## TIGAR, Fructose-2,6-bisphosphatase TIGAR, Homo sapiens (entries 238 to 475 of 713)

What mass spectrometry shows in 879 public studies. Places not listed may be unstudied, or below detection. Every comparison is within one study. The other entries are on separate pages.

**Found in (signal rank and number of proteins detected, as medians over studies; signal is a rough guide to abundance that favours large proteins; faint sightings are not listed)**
SW480 cells [no. 2600 of 7900 (5 studies, 1300 to 3300)]
cortical neurons [no. 1400 of 2200 (1 study)]
RT-112 cells [no. 1500 of 2600 (2 studies, 1300 to 1700)]
glioblastoma tumor [no. 1700 of 3100 (1 study)]
A431 cells [no. 2700 of 7900 (3 studies, 1300 to 3800)]
cervical squamous cell carcinoma cells [no. 2400 of 6300 (1 study)]
AC16 cells [no. 2400 of 6500 (2 studies, 2400 to 2500)]
OE19 cells [no. 1700 of 3200 (1 study)]
induced neurons [no. 2300 of 5900 (3 studies, 1600 to 2700)]
T-REx-293 cells [no. 2500 of 7100 (2 studies)]
RERF-LC-KJ cells [no. 1700 of 3300 (1 study)]
iPSC-derived neurons [no. 2500 of 6800 (6 studies, 1100 to 3000)]
tonsil [no. 2100 of 5000 (1 study)]
SNU-C5 cells [no. 2700 of 8000 (1 study)]
frontal cortex [no. 1900 of 3900 (4 studies, 1500 to 2300)]
92-1 cells [no. 1600 of 2900 (1 study)]
CD8+ T cell clones [no. 1600 of 2800 (1 study)]
hESC-derived organoids [no. 2600 of 7200 (1 study)]
BT12 cells [no. 1500 of 2400 (1 study)]
LS180 cells [no. 3200 of 11000 (1 study)]
HPDE cells [no. 1500 of 2500 (1 study)]
brainstem [no. 1900 of 4000 (1 study)]
NUGC cells [no. 1500 of 2200 (1 study)]
liver metastasis [no. 2600 of 7000 (1 study)]
HepG2 cells [no. 2600 of 7000 (16 studies, middle half 2100 to 2900)]
HFFF2 cells (Homo sapiens with Human betaherpesvirus 5) [no. 2500 of 6800 (1 study)]
bronchial epithelial cells [no. 1900 of 3700 (3 studies, 1100 to 2000)]
LOUCY cells [no. 1900 of 3600 (1 study)]
SK-N-SH cells (Homo sapiens with Severe acute respiratory syndrome coronavirus 2) [no. 2100 of 4600 (1 study)]
melanoma [no. 2700 of 7300 (3 studies, 940 to 3200)]
SW480 and SW620 cells [no. 1900 of 3700 (1 study)]
T47D cells [no. 2000 of 4300 (2 studies, 1700 to 2400)]
mesenchymal stem cells [no. 2500 of 6300 (3 studies, 1500 to 3600)]
HEK293 cells [no. 2400 of 6100 (43 studies, middle half 1600 to 2900)]
iPSC-derived neuronal cells [no. 2700 of 7600 (1 study)]
SCC61 cells [no. 1800 of 3300 (1 study)]
skin fibroblasts [no. 2000 of 4100 (9 studies, middle half 1700 to 2300)]
A431/CCKBR cells [no. 1900 of 3500 (1 study)]
midbrain organoids [no. 2500 of 6300 (1 study)]
A549 cells (Homo sapiens with Severe acute respiratory syndrome coronavirus 2) [no. 2000 of 4100 (4 studies, 1100 to 2300)]
colorectal tumor [no. 2600 of 7000 (2 studies)]
HCT116 cells [no. 2400 of 5800 (27 studies, middle half 2000 to 3000)]
ERα-CALUX cells [no. 2200 of 4700 (1 study)]
LNCaP cells [no. 2500 of 6400 (4 studies, 1400 to 4000)]
PSN1 cells [no. 3000 of 8900 (1 study)]
teratoma [no. 1800 of 3400 (1 study)]
RC-K8 cells [no. 2800 of 7800 (1 study)]
Caco-2 cells (Homo sapiens with Severe acute respiratory syndrome coronavirus 2) [no. 2300 of 5100 (4 studies, 1900 to 3500)]
occipital cortex [no. 2000 of 3800 (1 study)]
SaOS-2 cells [no. 2300 of 5400 (2 studies, 2300 to 2400)]
fibroblasts (Homo sapiens with Murine respirovirus) [no. 2700 of 7300 (1 study)]
D283 Med cells [no. 3100 of 9600 (1 study)]
Caki-2 cells [no. 1800 of 3300 (1 study)]
OV81.2 cells [no. 2700 of 7200 (1 study)]
dorsolateral prefrontal cortex [no. 1700 of 2800 (1 study)]
carotid artery [no. 1500 of 2200 (1 study)]
induced pluripotent stem cells [no. 2700 of 7200 (15 studies, middle half 2200 to 3700)]
cancer cell lines [no. 2700 of 6900 (2 studies, 1100 to 4300)]
cardiac microtissue [no. 1900 of 3300 (1 study)]
SH-SY5Y cells [no. 2800 of 7500 (13 studies, middle half 2000 to 3900)]
lung [no. 2800 of 7300 (4 studies, 2100 to 3800)]
MKN cells [no. 1500 of 2200 (1 study)]
myotubes [no. 1900 of 3500 (2 studies, 1100 to 2700)]
HaCaT cells [no. 2500 of 5800 (5 studies, 1600 to 3600)]
fibroblasts [no. 2500 of 5700 (4 studies, 1800 to 2800)]
synovial fibroblasts [no. 2500 of 6000 (1 study)]
cerebral organoids [no. 2600 of 6500 (6 studies, 1300 to 3600)]
SW48 cells [no. 1900 of 3400 (1 study)]
HK-2 cells (Homo sapiens with Severe acute respiratory syndrome coronavirus 2) [no. 2200 of 4300 (1 study)]
white matter [no. 2000 of 3600 (3 studies, 1600 to 3100)]
HFF-1 cells [no. 2200 of 4700 (4 studies, 1200 to 2900)]
SCC13 cells [no. 2200 of 4400 (1 study)]
Huh7 cells [no. 2900 of 7600 (7 studies, 1700 to 4600)]
C3A cells [no. 1900 of 3400 (1 study)]
KMS-34 cells [no. 2300 of 4700 (1 study)]
high-grade glioma [no. 2200 of 4600 (1 study)]
CA1 region of hippocampus [no. 2400 of 5300 (1 study)]
bone marrow mesenchymal stem cells [no. 2100 of 4000 (3 studies, 710 to 2900)]
A549 cells (Homo sapiens with Human adenovirus C serotype 5) [no. 2500 of 5600 (1 study)]
SUM159PT cells [no. 2700 of 6400 (3 studies, 2000 to 3400)]
spleen [no. 1900 of 3200 (1 study)]
NCI-H2030 cells [no. 2500 of 5600 (2 studies, 2400 to 2500)]
Merkel cell carcinoma xenograft tumor (Homo sapiens with Mus musculus) [no. 3500 of 11000 (1 study)]
liver sinusoidal endothelial cells [no. 2800 of 6800 (1 study)]
colorectal cancer organoids [no. 2100 of 3800 (2 studies, 790 to 3300)]
BLM cells [no. 3000 of 7700 (1 study)]
colorectal adenoma [no. 2700 of 6300 (2 studies, 2100 to 3200)]
U-87 MG cells [no. 2900 of 7400 (3 studies, 1800 to 3400)]
hepatic progenitor cells [no. 2000 of 3400 (1 study)]
CHME3 cells [no. 2100 of 3800 (1 study)]
MV4-11 cells [no. 2800 of 6700 (5 studies, 1800 to 2900)]
endometrium [no. 2100 of 4000 (1 study)]
KGN cells [no. 2200 of 4100 (3 studies, 2100 to 2700)]
coronary artery smooth muscle cells [no. 2000 of 3600 (2 studies, 1700 to 2400)]
intestinal organoid monolayers (Homo sapiens with microbial community) [no. 2700 of 6300 (1 study)]
HPAF-II cells [no. 1800 of 2700 (3 studies, 1200 to 3300)]
iPS cells [no. 2900 of 7100 (2 studies, 2800 to 3000)]
carotid atherosclerotic plaque [no. 2300 of 4400 (1 study)]
giant cell tumor of bone cells [no. 2900 of 7000 (1 study)]
cultured cancer cells [no. 3100 of 8300 (1 study)]
heart [no. 2200 of 4200 (1 study)]
HaCaT cells (Homo sapiens with Human alphaherpesvirus 1) [no. 2600 of 5800 (1 study)]
T cells [no. 2400 of 4800 (4 studies, 1800 to 2700)]
SNU-387 cells [no. 2800 of 6300 (2 studies, 2500 to 3000)]
JHOC-5 cells [no. 2900 of 6900 (2 studies, 2100 to 3600)]
glioma stem cells [no. 3200 of 8500 (2 studies, 1600 to 4800)]
MDA-MB-468 cells [no. 3300 of 8800 (2 studies)]
HFFF2 cells [no. 2900 of 6700 (1 study)]
heart left ventricle [no. 2900 of 6800 (2 studies, 2600 to 3200)]
OCI-AML2 cells [no. 2500 of 5200 (2 studies, 1600 to 3500)]
monocytes [no. 2200 of 3900 (1 study)]
luminal progenitor cells [no. 2700 of 5800 (1 study)]
brain organoids (Homo sapiens with Oropouche virus) [no. 2500 of 5200 (1 study)]
SK-MEL-28 cells [no. 2900 of 7000 (2 studies, 2100 to 3700)]
adipose-derived stem cells [no. 2000 of 3100 (1 study)]
EBC-1 cells [no. 3000 of 7100 (1 study)]
lung tumor [no. 2400 of 4700 (5 studies, 2000 to 2600)]
NCI-H1650 cells [no. 2000 of 3300 (1 study)]
astrocytes [no. 2400 of 4800 (2 studies, 1700 to 3200)]
CHLA-266 cells [no. 1900 of 2700 (1 study)]
urothelial tumoroids [no. 2200 of 3800 (1 study)]
Calu-3 cells (Homo sapiens with Severe acute respiratory syndrome coronavirus 2) [no. 3100 of 7400 (4 studies, 1900 to 3400)]
left ventricle [no. 2800 of 6200 (3 studies, 2600 to 3100)]
1BR3-hTERT cells [no. 3100 of 7400 (1 study)]
lymphoblastoid cells [no. 2100 of 3600 (2 studies, 1700 to 2600)]
HFFF-TERT fibroblasts (Homo sapiens with Human betaherpesvirus 5) [no. 3000 of 7000 (2 studies, 2900 to 3100)]
sperm [no. 2500 of 5000 (4 studies, 1500 to 3400)]
granulosa cells [no. 2400 of 4600 (3 studies, 2100 to 3500)]
Hs 578T cells [no. 2700 of 5500 (1 study)]
mesangial cells [no. 3000 of 6800 (1 study)]
meibomian gland carcinoma cells [no. 2200 of 3800 (1 study)]
Capan-2 cells [no. 2200 of 3700 (2 studies, 1300 to 3000)]
NCI-H1975 cells [no. 3200 of 7900 (1 study)]
embryonic stem cells [no. 3100 of 7200 (5 studies, 2200 to 3400)]
ML-2 cells [no. 2800 of 5800 (1 study)]
U251 cells [no. 2900 of 6500 (2 studies, 2300 to 3600)]
HMC3 cells [no. 3200 of 8100 (2 studies, 1700 to 4800)]
perirhinal cortex [no. 2500 of 4900 (1 study)]
Huh7 cells (Homo sapiens with Severe acute respiratory syndrome coronavirus 2) [no. 2800 of 5900 (2 studies, 920 to 4600)]
entorhinal cortex [no. 2500 of 4800 (1 study)]
monocytes (Homo sapiens with Zika virus) [no. 1900 of 2800 (1 study)]
MM.1S cells [no. 3000 of 6800 (5 studies, 2200 to 3900)]
OCI-AML3 cells [no. 2400 of 4300 (3 studies, 650 to 3800)]
OCI-Ly1 cells [no. 3300 of 7900 (1 study)]
hippocampus [no. 2500 of 4700 (2 studies, 2400 to 2700)]
SCaBER cells [no. 2700 of 5400 (1 study)]
left atrium [no. 2700 of 5300 (1 study)]
ARPE-19 cells [no. 3000 of 6600 (2 studies, 1600 to 4400)]
prostate tumor orthograft (Homo sapiens with Mus musculus) [no. 2000 of 3000 (1 study)]
GAMG cells [no. 3100 of 7000 (2 studies, 2700 to 3500)]
MDA-MB-231 cells [no. 2900 of 6000 (14 studies, middle half 2200 to 3500)]
osteosarcoma cells [no. 3100 of 7100 (1 study)]
pancreatic stroma [no. 2700 of 5300 (1 study)]
A1847 cells [no. 2500 of 4400 (1 study)]
BJ-5ta cells [no. 3000 of 6400 (1 study)]
colon organoids [no. 2200 of 3300 (3 studies, 1300 to 2300)]
SK-N-BE(2) cells [no. 3300 of 7600 (1 study)]
iPSC-derived podocytes [no. 2200 of 3400 (1 study)]
hepatic stellate cells [no. 3000 of 6400 (1 study)]
LS174T cells [no. 2600 of 4700 (2 studies, 1800 to 3400)]
NCI-H1568 cells [no. 3200 of 7200 (1 study)]
CD8+ CAR-T cells [no. 3000 of 6400 (1 study)]
hippocampal graft (Homo sapiens with Mus musculus) [no. 3300 of 7600 (1 study)]
HFF-1 cells (Homo sapiens with Monkeypox virus) [no. 2100 of 3000 (1 study)]
DU145 cells [no. 3000 of 6200 (2 studies, 2000 to 4000)]
OCI-AML5 cells [no. 2900 of 5900 (1 study)]
fibroblasts (Homo sapiens with Human betaherpesvirus 5) [no. 3200 of 6900 (1 study)]
BT-20 cells [no. 3000 of 6000 (2 studies, 1100 to 4800)]
KM12 cells [no. 2500 of 4300 (1 study)]
Calu-3 cells [no. 3300 of 7400 (2 studies, 2900 to 3700)]
Ewing sarcoma xenograft tumors (Homo sapiens with Mus musculus) [no. 2900 of 5600 (1 study)]
ileum [no. 2300 of 3500 (1 study)]
GSC456 glioblastoma stem cells [no. 3200 of 7000 (1 study)]
premotor cortex [no. 2400 of 3700 (1 study)]
HFF-1 cells (Homo sapiens with Human betaherpesvirus 5) [no. 2800 of 5100 (1 study)]
urinary bladder [no. 2600 of 4600 (1 study)]
iPSC-derived cortical neurons [no. 2900 of 5500 (2 studies, 2700 to 3000)]
OPM-2 cells [no. 3500 of 8100 (1 study)]
myocardium [no. 3000 of 6000 (1 study)]
TT cells [no. 3500 of 8100 (1 study)]
gastric cancer cell lines [no. 3400 of 7500 (1 study)]
jejunal enterocytes [no. 3100 of 6200 (1 study)]
temporal lobe [no. 2400 of 3800 (1 study)]
PL-21 cells [no. 3000 of 5700 (1 study)]
adrenal gland [no. 2800 of 4900 (2 studies, 1600 to 4000)]
KM12L4a cells [no. 3000 of 5600 (1 study)]
urothelial tumor cells [no. 2400 of 3700 (1 study)]
exocrine pancreas parenchyma [no. 3100 of 5900 (1 study)]
Tig120 fibroblasts [no. 2300 of 3500 (1 study)]
breast [no. 3100 of 5900 (1 study)]
renal proximal tubular epithelial cells [no. 3500 of 7500 (1 study)]
AML cells [no. 3100 of 6200 (2 studies, 2600 to 3700)]
RH36 cells [no. 2600 of 4300 (1 study)]
valve interstitial cells [no. 3500 of 7600 (1 study)]
MOLT-16 cells [no. 2300 of 3400 (1 study)]
prefrontal cortex [no. 3700 of 8500 (1 study)]
neutrophils [no. 2900 of 5000 (1 study)]
DKFZ-BT40 cells [no. 3000 of 5600 (1 study)]
lung adenocarcinoma cells [no. 3400 of 7100 (2 studies, 2700 to 4100)]
bone marrow plasma cells [no. 3100 of 5900 (1 study)]
renal proximal tubular epithelial cells (Homo sapiens with BK polyomavirus) [no. 3500 of 7500 (1 study)]
TIG-3 cells [no. 3300 of 6700 (1 study)]
293T cells [no. 3000 of 5400 (2 studies, 2200 to 3800)]
cortical organoids [no. 2800 of 4900 (3 studies, 2100 to 3600)]
foreskin fibroblasts [no. 2900 of 5100 (2 studies, 2000 to 3900)]
femoral artery [no. 2500 of 3600 (1 study)]
right atrium [no. 3000 of 5200 (2 studies, 2800 to 3100)]
aortic valve [no. 2500 of 3800 (1 study)]
KYSE-270 cells [no. 3700 of 8300 (1 study)]
stem cell-derived cerebral organoids [no. 3100 of 5600 (1 study)]
osteoblasts [no. 3500 of 7100 (1 study)]
liver [no. 2800 of 4500 (3 studies, 2500 to 3600)]
Ewing sarcoma cells [no. 3500 of 7300 (1 study)]
ovarian tumor [no. 3500 of 7300 (3 studies, 2800 to 3700)]
iPSC-derived neural cells [no. 3800 of 8300 (1 study)]
embryoid bodies [no. 3500 of 7200 (1 study)]
diffuse intrinsic pontine glioma cells [no. 2600 of 3800 (1 study)]
B cells [no. 2900 of 4900 (2 studies, 1200 to 4500)]
A549-ACE2 cells (Homo sapiens with Severe acute respiratory syndrome-related coronavirus) [no. 3100 of 5700 (1 study)]
prostate cancer cells [no. 3800 of 8400 (2 studies, 2900 to 4700)]
tumor [no. 3300 of 6200 (1 study)]
TEX cells [no. 3400 of 6800 (1 study)]
pericytes [no. 3400 of 6500 (1 study)]
IGROV1 cells [no. 3000 of 5200 (1 study)]
pancreatic islets [no. 3500 of 6900 (1 study)]
LM3 cells [no. 3100 of 5300 (1 study)]
A549-ACE2 cells (Homo sapiens with Severe acute respiratory syndrome coronavirus 2) [no. 3200 of 5700 (3 studies, 2200 to 3300)]
pleura [no. 3100 of 5500 (1 study)]
MOLM-13 cells [no. 3700 of 7600 (2 studies, 3300 to 4100)]
Huh7 xenograft tumor (Homo sapiens with Mus musculus) [no. 2800 of 4400 (1 study)]
memory T cells [no. 3100 of 5500 (1 study)]
pericytes (Homo sapiens with Human immunodeficiency virus 1 with Severe acute respiratory syndrome coronavirus 2) [no. 3400 of 6500 (1 study)]
A549-ACE2 cells [no. 3200 of 5700 (3 studies, 2200 to 3600)]
double-positive cells [no. 3200 of 5800 (1 study)]
DKFZ-BT66 cells [no. 3200 of 5700 (1 study)]
cultured adipocytes [no. 3300 of 6000 (1 study)]
HCCLM3 cells [no. 3300 of 5800 (1 study)]
293T cells (Homo sapiens with Severe acute respiratory syndrome coronavirus 2) [no. 3800 of 7600 (1 study)]